**Oryctolagus cuniculus G1SEV2 – Protein disulfide-isomerase**

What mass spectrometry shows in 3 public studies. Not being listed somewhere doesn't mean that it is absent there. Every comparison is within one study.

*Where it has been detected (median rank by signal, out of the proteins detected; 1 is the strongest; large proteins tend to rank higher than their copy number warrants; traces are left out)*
  liver: rank 35 of 800 (2 studies, 34 to 36)
  seminal plasma: rank 83 of 390 (1 study)

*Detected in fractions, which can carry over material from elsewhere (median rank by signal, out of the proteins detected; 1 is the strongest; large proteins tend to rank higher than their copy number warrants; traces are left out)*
  sperm, membranes: rank 43 of 680 (1 study)